Title: Staphylococcus aureus gltX, Glutamate--tRNA ligase

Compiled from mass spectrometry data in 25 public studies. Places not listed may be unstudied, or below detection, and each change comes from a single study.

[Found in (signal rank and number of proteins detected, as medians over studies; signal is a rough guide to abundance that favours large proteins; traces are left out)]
- cultured cells	rank 150 of 1300 (21 studies, middle half 120 to 230)

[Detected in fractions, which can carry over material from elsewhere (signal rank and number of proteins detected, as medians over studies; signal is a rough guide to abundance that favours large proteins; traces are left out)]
- cultured cells, insoluble fraction	rank 40 of 600 (1 study)
- cultured cells, culture medium	rank 90 of 800 (3 studies, 76 to 270)
- cultured cells, cell surface	rank 150 of 750 (1 study)
- cultured cells, cytoplasm	rank 170 of 730 (1 study)

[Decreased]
- Staphylococcus aureus USA300 JE2 strains grown in Mueller-Hinton broth; monensin-resistant mutant 2 vs susceptible parent strain: 1.4-fold (n=2)
- Staphylococcus aureus JE2 (MRSA) cultures grown on agar; growth in milk vs growth on BHI: 4.2-fold (n=5)
- Staphylococcus aureus JE2 (MRSA) cultures grown on agar; growth in milk vs growth on bovine serum: 3.3-fold (n=5)